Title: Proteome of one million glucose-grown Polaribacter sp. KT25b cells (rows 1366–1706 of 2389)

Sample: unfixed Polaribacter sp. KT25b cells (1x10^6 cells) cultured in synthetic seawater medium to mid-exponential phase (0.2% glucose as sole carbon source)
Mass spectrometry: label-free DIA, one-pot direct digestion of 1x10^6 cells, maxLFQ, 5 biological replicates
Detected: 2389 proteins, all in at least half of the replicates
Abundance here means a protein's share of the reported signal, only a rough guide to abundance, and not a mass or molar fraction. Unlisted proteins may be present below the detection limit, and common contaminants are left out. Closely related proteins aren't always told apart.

Id,Protein name,Abundance (ppm)
A0A1H1SL88,Putative endopeptidase,86
A0A1H1RQV5,Uncharacterized protein,85
A0A1H1RRM3,"Septal ring factor EnvC, activator of murein hydrolases AmiA and AmiB",85
A0A1H1T043,Uncharacterized protein,85
A0A1H1QRI0,UDP-N-acetylmuramoyl-tripeptide--D-alanyl-D-alanine ligase,85
A0A1H1NXG7,Agmatinase,85
A0A1H1SDV9,Uncharacterized protein,85
A0A1H1M2X6,Aminotransferase,85
A0A1H1QJT3,Hypothetical glycosyl hydrolase family 15,85
A0A1H1SY93,"RNA polymerase sigma-70 factor, ECF subfamily",85
A0A1H1RN42,L-asparaginase,85
A0A1H1M7U8,PRiA4b ORF-3-like protein,85
A0A1H1S1P4,3-oxoacid CoA-transferase subunit A,85
A0A1H1PRJ6,N-acetylmuramic acid 6-phosphate etherase,84
A0A1H1QFW5,Peptidase family M28,84
A0A1H1QQ61,"Predicted unusual protein kinase regulating ubiquinone biosynthesis, AarF/ABC1/UbiB family",84
A0A1H1LPQ6,NUDIX domain-containing protein,84
A0A1H1TD64,PAS/PAC sensor signal transduction histidine kinase,84
A0A1H1M8I8,Pyrroline-5-carboxylate reductase,84
A0A1H1L257,"Ferredoxin, 2Fe-2S",84
A0A1H1SGA5,"Murein DD-endopeptidase MepM and murein hydrolase activator NlpD, contain LysM domain",83
A0A1H1TA07,"Sulfate permease, SulP family",83
A0A1H1M0P9,DNA ligase,83
A0A1H1LSB0,Aspartate carbamoyltransferase,83
A0A1H1N694,Predicted amidohydrolase,83
A0A1H1NUH3,"Outer membrane receptor proteins, mostly Fe transport",83
A0A1H1NUJ8,GTP cyclohydrolase-2,83
A0A1H1NHY7,1-acyl-sn-glycerol-3-phosphate acyltransferases,82
A0A1H1PFQ5,Helix-turn-helix,82
A0A1H1M7N3,Gliding motility-associated C-terminal domain-containing protein,82
A0A1H1MXT8,TIGR02453 family protein,82
A0A1H1SF17,PD-(D/E)XK nuclease superfamily protein,82
A0A1H1RY48,SdpI/YhfL protein family protein,81
A0A1H1RR37,"Two component transcriptional regulator, LuxR family",81
A0A1H1ML53,AhpC/TSA family protein,81
A0A1H1L0A7,"Two component transcriptional regulator, LytTR family",81
A0A1H1L872,Beta-galactosidase,80
A0A1H1KWL9,"TLP18.3, Psb32 and MOLO-1 founding protein of phosphatase",80
A0A1H1KV04,Acyltransferase,80
A0A1H1RK47,"Glycosyltransferase, catalytic subunit of cellulose synthase and poly-beta-1,6-N-acetylglucosamine synthase",80
A0A1H1LN75,Zinc carboxypeptidase,79
A0A1H1LWL5,"Acetyl-CoA carboxylase, carboxyltransferase component",79
A0A1H1TF49,Beta-galactosidase,79
A0A1H1LBG3,Uncharacterized protein,79
A0A1H1MR88,Molybdate transport system ATP-binding protein,79
A0A1H1MXL8,Uncharacterized protein,79
A0A1H1MBK5,Uncharacterized protein,79
A0A1H1TBI9,"TonB-linked outer membrane protein, SusC/RagA family",79
A0A1H1KZU3,tRNA-2-methylthio-N(6)-dimethylallyladenosine synthase,78
A0A1H1NSM9,"Transcriptional regulator, HxlR family",78
A0A1H1P9U7,tRNA N6-adenosine threonylcarbamoyltransferase,78
A0A1H1PQZ8,Uncharacterized protein,78
A0A1H1L278,Small ribosomal subunit biogenesis GTPase RsgA,78
A0A1H1LS60,Por secretion system C-terminal sorting domain-containing protein,78
A0A1H1M5N4,Selenocysteine lyase/Cysteine desulfurase,78
A0A1H1PQI3,Uncharacterized protein,78
A0A1H1PUR0,Putative cysteine ligase BshC,78
A0A1H1RDG6,Ribosomal large subunit pseudouridine synthase D,77
A0A1H1RX80,L-aspartate oxidase,77
A0A1H1SZX2,Ribosomal RNA small subunit methyltransferase A,77
A0A1H1SYZ2,Endoribonuclease YbeY,77
A0A1H1NIZ7,Non-specific serine/threonine protein kinase,77
A0A1H1LCE1,Anthranilate synthase component 1,77
A0A1H1PWH3,ABC-2 type transport system permease protein,77
A0A1H1MCA9,Uncharacterized protein,77
A0A1H1NST2,Por secretion system C-terminal sorting domain-containing protein,77
A0A1H1L0F1,Uncharacterized protein,77
A0A1H1NPR2,Uncharacterized protein,77
A0A1H1RSF9,Putative colanic acid biosysnthesis UDP-glucose lipid carrier transferase,77
A0A1H1LTE3,Putative membrane protein,77
A0A1H1T613,5'-phosphoribosylglycinamide transformylase,77
A0A1H1T9A1,Molybdenum cofactor sulfurylase,77
A0A1H1N9A8,Uncharacterized protein,77
A0A1H1L0R8,Lipid A 3-O-deacylase (PagL),77
A0A1H1KZX3,tRNA-dihydrouridine synthase,77
A0A1H1S144,Pyruvate formate-lyase-activating enzyme,76
A0A1H1STU8,"Hydrophobic/amphiphilic exporter-1, HAE1 family",76
A0A1H1LVM8,Coproporphyrinogen oxidase,76
A0A1H1RNW8,tRNA-dihydrouridine synthase,76
A0A1H1N3S9,"Oxaloacetate decarboxylase, beta subunit",76
A0A1H1KTC2,Arylsulfatase A,76
A0A1H1KV73,L-threonine dehydratase,76
A0A1H1KW86,"Membrane fusion protein, cobalt-zinc-cadmium efflux system",76
A0A1H1PGY8,Uncharacterized protein,76
A0A1H1PTV1,"Regulatory protein, luxR family",76
A0A1H1LU74,Aldehyde dehydrogenase,75
A0A1H1NVR6,tRNA-(Ms[2]io[6]A)-hydroxylase,75
A0A1H1SMQ7,Uncharacterized protein,75
A0A1H1PS29,Uncharacterized protein,75
A0A1H1R5H9,Uncharacterized protein,75
A0A1H1MNG5,tRNA-specific 2-thiouridylase MnmA,74
A0A1H1NB67,Nudix hydrolase domain-containing protein,74
A0A1H1NX00,Poly(Beta-D-mannuronate) lyase,74
A0A1H1NVL8,"Nucleotide-binding universal stress protein, UspA family",74
A0A1H1NH87,Uncharacterized protein,74
A0A1H1PCL0,Maltose phosphorylase,74
A0A1H1MKS1,Hydrolase_4 domain-containing protein,74
A0A1H1QW87,Dihydrofolate synthase / folylpolyglutamate synthase,74
A0A1H1P272,Uncharacterized protein,74
A0A1H1LQ52,"Predicted glycosyl hydrolase, GH43/DUF377 family",74
A0A1H1RY51,Acyl-CoA thioesterase-2,74
A0A1H1LIJ7,Por secretion system C-terminal sorting domain-containing protein,74
A0A1H1M448,Glycosyltransferase involved in cell wall bisynthesis,73
A0A1H1TES5,Starch-binding associating with outer membrane,73
A0A1H1P7Z2,Purine nucleoside phosphorylase DeoD-type,73
A0A1H1M460,Short-chain dehydrogenase,73
A0A1H1S099,Putative protease,73
A0A1H1LI35,50S ribosomal protein L36,73
A0A1H1PT00,Uncharacterized protein,73
A0A1H1MTQ9,Cell division protein ZapA,73
A0A1H1MP98,Lipopolysaccharide export system permease protein,72
A0A1H1NYW5,Cobalt-zinc-cadmium efflux system protein,72
A0A1H1RS87,"Two-component system, OmpR family, phosphate regulon sensor histidine kinase PhoR",72
A0A1H1KY15,Uncharacterized protein,72
A0A1H1ME29,dITP/XTP pyrophosphatase,72
A0A1H1NWR4,2-dehydro-3-deoxyphosphogluconate aldolase / (4S)-4-hydroxy-2-oxoglutarate aldolase,72
A0A1H1KY96,Uncharacterized protein,72
A0A1H1P312,Primosomal protein N',72
A0A1H1NKU5,His Kinase A (Phospho-acceptor) domain-containing protein,72
A0A1H1NXF1,"Transcriptional regulator, LacI family",72
A0A1H1M0V2,Putative hydrolase of the HAD superfamily,72
A0A1H1T9A4,Alanine-glyoxylate aminotransferase apoenzyme,72
A0A1H1MJJ2,"Two component transcriptional regulator, LytTR family",72
A0A1H1KYH5,Uncharacterized protein,71
A0A1H1MIZ7,Uncharacterized protein,71
A0A1H1RXU9,Outer membrane protein TolC,71
A0A1H1LZK3,Uncharacterized protein,71
A0A1H1L4B4,"DNA-binding response regulator, OmpR family, contains REC and winged-helix (WHTH) domain",71
A0A1H1M9C4,"ATP-binding cassette, subfamily B",71
A0A1H1SEQ6,Uncharacterized protein,71
A0A1H1L3X0,Uncharacterized protein,71
A0A1H1PT51,"Glycosyltransferase, catalytic subunit of cellulose synthase and poly-beta-1,6-N-acetylglucosamine synthase",71
A0A1H1LPC9,Phosphatidate cytidylyltransferase,71
A0A1H1M1J3,Lipoyl synthase,71
A0A1H1MYM4,"ABC-type bacteriocin/lantibiotic exporter, contains an N-terminal double-glycine peptidase domain",71
A0A1H1MJC7,Uncharacterized protein,71
A0A1H1KXU3,"Murein DD-endopeptidase MepM and murein hydrolase activator NlpD, contain LysM domain",71
A0A1H1KWI3,Protein kinase domain-containing protein,70
A0A1H1NHY9,Uncharacterized protein,70
A0A1H1RDB1,Dipeptidyl aminopeptidase/acylaminoacyl peptidase,70
A0A1H1NGA6,Thioredoxin-like,70
A0A1H1MR46,Protein-L-isoaspartate O-methyltransferase,70
A0A1H1SNY5,Uncharacterized protein,70
A0A1H1NQ40,Iron complex transport system substrate-binding protein,70
A0A1H1MWV0,"Haloacid dehalogenase superfamily, subfamily IA, variant 3 with third motif having DD or ED",70
A0A1H1NZ02,Uncharacterized protein,70
A0A1H1SD34,Histidine kinase,70
A0A1H1PT10,Uncharacterized protein,70
A0A1H1NQ06,Cob(I)alamin adenosyltransferase,70
A0A1H1Q0L7,GntR family transcriptional regulator / MocR family aminotransferase,70
A0A1H1KZA5,Surface antigen,70
A0A1H1RX92,"CRP/FNR family transcriptional regulator, anaerobic regulatory protein",70
A0A1H1MCA1,"Membrane associated serine protease, rhomboid family",70
A0A1H1PYR3,Uncharacterized protein,70
A0A1H1NYY8,Heat shock protein Hsp15,69
A0A1H1RYT8,DNA repair protein RecO,69
A0A1H1M1Q7,RNA polymerase sigma factor,69
A0A1H1NGX6,"C-terminal processing protease CtpA/Prc, contains a PDZ domain",69
A0A1H1KTM4,Dipeptide epimerase,69
A0A1H1M7A3,N-terminal double-transmembrane domain-containing protein,69
A0A1H1KVW3,Alanine racemase,69
A0A1H1MNH6,Por secretion system C-terminal sorting domain-containing protein,69
A0A1H1M3W2,Glycosyl transferase family 11,68
A0A1H1RQQ4,Transcription-repair-coupling factor,68
A0A1H1M9X4,"Two-component system, OmpR family, phosphate regulon sensor histidine kinase PhoR",68
A0A1H1KZ14,Cell shape-determining protein MreC,68
A0A1H1S2P1,"NADH-FMN oxidoreductase RutF, flavin reductase (DIM6/NTAB) family",68
A0A1H1NP14,SatD family (SatD),68
A0A1H1MMQ7,"Uncharacterized membrane protein YfcC, ion transporter superfamily",68
A0A1H1LY36,Glutaredoxin,68
A0A1H1KTP2,"Zn-dependent amino-or carboxypeptidase, M28 family",68
A0A1H1TCV5,Uncharacterized protein,68
A0A1H1MJF3,Uncharacterized protein,68
A0A1H1PHJ2,Helix-turn-helix,68
A0A1H1T818,Uncharacterized protein,68
A0A1H1RUI3,Carboxyl-terminal processing protease,68
A0A1H1NR75,Acetyltransferase (GNAT) family protein,68
A0A1H1LFI3,Uncharacterized protein,68
A0A1H1S1H9,Penicillin-insensitive transglycosylase,68
A0A1H1R853,Glutaminase,67
A0A1H1MCP2,Phosphoesterase RecJ domain-containing protein,67
A0A1H1MVY4,Uncharacterized protein,67
A0A1H1MUK2,OstA-like protein,67
A0A1H1NHC3,Uncharacterized protein,67
A0A1H1R4I0,Dihydropteroate synthase,67
A0A1H1LXR5,Uncharacterized protein,67
A0A1H1LXM2,D-alanyl-D-alanine dipeptidase,67
A0A1H1PXY5,Uncharacterized protein,66
A0A1H1KUB0,NADH dehydrogenase,66
A0A1H1L5Z9,CarboxypepD_reg-like domain-containing protein,66
A0A1H1SCD6,Uncharacterized protein,66
A0A1H1KXF0,TatD DNase family protein,66
A0A1H1SRB5,Beta-aspartyl-peptidase (Threonine type),66
A0A1H1SWF0,ElaA protein,66
A0A1H1T1T4,Aminopeptidase N,66
A0A1H1Q3U0,DNA sulfur modification protein DndE,65
A0A1H1KXS8,"Type I restriction enzyme, S subunit",65
A0A1H1LY39,Uncharacterized protein,65
A0A1H1Q7Z4,Uncharacterized protein,65
A0A1H1PL25,Putative hydrolase of the HAD superfamily,65
A0A1H1NDY4,"Type I restriction enzyme, S subunit",65
A0A1H1RAJ8,Uncharacterized protein,65
A0A1H1L7U9,Two component regulator propeller,65
A0A1H1NX62,Predicted amidohydrolase,64
A0A1H1QCK9,dTDP-4-dehydrorhamnose reductase,64
A0A1H1L0P5,GAF domain-containing protein,64
A0A1H1L8C8,Succinate-semialdehyde dehydrogenase / glutarate-semialdehyde dehydrogenase,64
A0A1H1LUN4,GTP cyclohydrolase 1 type 2 homolog,64
A0A1H1LFC5,Uncharacterized protein,64
A0A1H1PAH2,Alpha-amylase,63
A0A1H1NP41,Uncharacterized protein,63
A0A1H1R1F6,Uncharacterized protein,63
A0A1H1M0M9,Glyceraldehyde 3-phosphate dehydrogenase,63
A0A1H1M892,UvrABC system protein B,63
A0A1H1R4E4,LPS export ABC transporter protein LptC,63
A0A1H1S910,Protein involved in gliding motility GldD,63
A0A1H1N9H1,Uncharacterized protein,62
A0A1H1LY92,Uncharacterized protein,62
A0A1H1T107,"CubicO group peptidase, beta-lactamase class C family",62
A0A1H1N880,Modulator of drug activity B,62
A0A1H1MUZ9,Acetylornithine/succinyldiaminopimelate/putrescine aminotransferase,61
A0A1H1L6E1,Uncharacterized protein,61
A0A1H1NNT4,Cytochrome c,61
A0A1H1RFN8,tRNA threonylcarbamoyladenosine biosynthesis protein TsaB,61
A0A1H1KSU2,Sialate O-acetylesterase,61
A0A1H1P448,CDP-diacylglycerol---serine O-phosphatidyltransferase,61
A0A1H1TFQ0,Por secretion system C-terminal sorting domain-containing protein,61
A0A1H1P9P8,LPS assembly outer membrane protein LptD (Organic solvent tolerance protein OstA),61
A0A1H1MQE3,"2',3'-cyclic-nucleotide 2'-phosphodiesterase/5'-or 3'-nucleotidase, 5'-nucleotidase family",60
A0A1H1NZN9,Uncharacterized protein,60
A0A1H1KX09,Peptide-methionine (R)-S-oxide reductase,60
A0A1H1REU8,Protein involved in gliding motility SprA,60
A0A1H1L0C6,"RNA methyltransferase, TrmH family",60
A0A1H1L0T9,Penicillin-binding protein 2,60
A0A1H1T779,CarboxypepD_reg-like domain-containing protein,60
A0A1H1RAX5,Probable GTP-binding protein EngB,60
A0A1H1L0J3,Glucosylceramidase,60
A0A1H1RG90,MOSC domain-containing protein YiiM,60
A0A1H1N192,2-haloacid dehalogenase,60
A0A1H1SS71,Large-conductance mechanosensitive channel,60
A0A1H1REC9,CarboxypepD_reg-like domain-containing protein,60
A0A1H1R1Z8,Uncharacterized protein,60
A0A1H1R4N2,"Platelet-activating factor acetylhydrolase, isoform II",59
A0A1H1P7S7,Coproporphyrinogen-III oxidase,59
A0A1H1S9B8,MutS domain V,59
A0A1H1KT21,Arylsulfatase A,59
A0A1H1QNV2,Ligand-binding SRPBCC domain-containing protein,59
A0A1H1KZ23,Outer membrane protein beta-barrel domain-containing protein,59
A0A1H1KTR7,"Outer membrane receptor proteins, mostly Fe transport",59
A0A1H1SJV7,"Two component transcriptional regulator, LuxR family",59
A0A1H1KX35,Uncharacterized protein,59
A0A1H1N101,YHYH protein,58
A0A1H1PGP0,Uncharacterized protein,58
A0A1H1T0N0,Riboflavin biosynthesis protein,58
A0A1H1L134,Uncharacterized protein,58
A0A1H1LRU2,Fructokinase,58
A0A1H1MGT9,Peptide chain release factor 2,58
A0A1H1PX10,Uncharacterized protein,58
A0A1H1LEY0,Uncharacterized protein,57
A0A1H1M135,Putative acetyltransferase,57
A0A1H1MNZ4,Uncharacterized protein,57
A0A1H1KVJ8,Mannosyltransferase,57
A0A1H1L391,Aspartyl protease,57
A0A1H1SA41,"Two component transcriptional regulator, LytTR family",57
A0A1H1NKD7,Thiamine-phosphate pyrophosphorylase,57
A0A1H1QM73,Uncharacterized protein,57
A0A1H1L5C8,Uncharacterized protein,57
A0A1H1T3V3,"Transcriptional regulator, BadM/Rrf2 family",57
A0A1H1KU88,Nitrogen regulation protein B,57
A0A1H1MR20,Cystathionine beta-lyase,57
A0A1H1LA93,tRNA U34 5-methylaminomethyl-2-thiouridine-forming methyltransferase MnmC,57
A0A1H1QZH2,Por secretion system C-terminal sorting domain-containing protein,57
A0A1H1P9F6,2-iminobutanoate/2-iminopropanoate deaminase,57
A0A1H1RAN2,Cell division protein FtsI (Penicillin-binding protein 3),57
A0A1H1SRZ5,Dihydroorotase,56
A0A1H1MXQ5,N-acetyl-alpha-D-glucosaminyl L-malate synthase BshA,56
A0A1H1PG91,Uncharacterized protein,56
A0A1H1L4Y5,Octanoyltransferase,56
A0A1H1NFQ8,Uncharacterized protein,56
A0A1H1N6Q2,Uncharacterized protein,55
A0A1H1SNJ9,"Geranylgeranyl diphosphate synthase, type II",55
A0A1H1KZG7,2-amino-4-hydroxy-6-hydroxymethyldihydropteridine pyrophosphokinase,55
A0A1H1NB61,Purine-cytosine permease,55
A0A1H1S6V8,Histidinol-phosphate aminotransferase,55
A0A1H1RIH5,LruC domain-containing protein,55
A0A1H1KX18,Calcineurin-like phosphoesterase,55
A0A1H1LXC9,"Transcriptional regulator, PadR family",55
A0A1H1RSR2,Putative colanic acid biosysnthesis UDP-glucose lipid carrier transferase,55
A0A1H1QIR7,Arylsulfatase A,55
A0A1H1LX78,"Nudix-type nucleoside diphosphatase, YffH/AdpP family",55
A0A1H1L5W6,Uncharacterized protein,55
A0A1H1TE13,Beta-galactosidase,55
A0A1H1MWH7,"RNA methyltransferase, TrmH family",54
A0A1H1STU1,Universal stress protein family protein,54
A0A1H1KUT6,Metallophos domain-containing protein,54
A0A1H1PJ78,Uncharacterized protein,54
A0A1H1LUD9,23S rRNA (Guanosine2251-2'-O)-methyltransferase,54
A0A1H1PV32,Glycosyl transferase family 2,54
A0A1H1M6P6,"Phosphoribosyl 1,2-cyclic phosphate phosphodiesterase",54
A0A1H1QDQ0,Nitroreductase,54
A0A1H1PKI2,Uncharacterized protein,54
A0A1H1RKW1,Octaprenyl-diphosphate synthase,54
A0A1H1KYP3,,54
A0A1H1M9J1,Translation factor SUA5,54
A0A1H1L5C3,Por secretion system C-terminal sorting domain-containing protein,53
A0A1H1PSC2,"Uncharacterized conserved protein YbbC, DUF1343 family",53
A0A1H1KW96,Methyltransferase domain-containing protein,53
A0A1H1RW24,HlyD family secretion protein,53
A0A1H1NMM2,Putative pterin-4-alpha-carbinolamine dehydratase,53
A0A1H1PBT9,Iron complex outermembrane recepter protein,53
A0A1H1N0F5,Exonuclease SbcC,53
A0A1H1N9T5,Uncharacterized protein,53
A0A1H1S6J4,Rhodanese-related sulfurtransferase,53
A0A1H1MH84,Calcineurin-like phosphoesterase,53
A0A1H1KTN7,Uncharacterized protein,52
A0A1H1SYQ0,DUF1801 domain-containing protein,52
A0A1H1KUW8,Uncharacterized protein,52
A0A1H1NUC5,RNA polymerase sigma factor,52
A0A1H1SUI1,Uncharacterized protein,52
A0A1H1KVA2,HRDC domain-containing protein,52
A0A1H1PDH5,Cysteine desulfurase,52
A0A1H1RCI9,Iron complex outermembrane recepter protein,52
A0A1H1N7U0,Aspartyl protease,52
A0A1H1LNI7,Methyltransferase domain-containing protein,52
A0A1H1KUC9,"Two component transcriptional regulator, LuxR family",52
A0A1H1P2E8,Probable malate:quinone oxidoreductase,52
A0A1H1KTN4,Uncharacterized peroxidase-related enzyme,51
A0A1H1LKX9,TPR_REGION domain-containing protein,51
A0A1H1QJA2,Arylsulfatase A,51
A0A1H1S6N4,Holliday junction ATP-dependent DNA helicase RuvB,51
A0A1H1PGW6,Uncharacterized protein,51
A0A1H1NQE8,Aspartate racemase,51
A0A1H1L4M2,FAD/FMN-containing dehydrogenase,51
A0A1H1L9G0,DUF2383 domain-containing protein,51
A0A1H1LG26,"TonB-dependent outer membrane receptor, SusC/RagA subfamily, signature region",51
A0A1H1LKL5,Phospholipid/cholesterol/gamma-HCH transport system ATP-binding protein,51
A0A1H1KWY8,TPM_phosphatase domain-containing protein,51
A0A1H1T0I5,Magnesium transporter MgtE,51
A0A1H1NA72,Uncharacterized protein,51
A0A1H1N007,Short C-terminal domain-containing protein,51
A0A1H1QKA8,Arylsulfatase A,50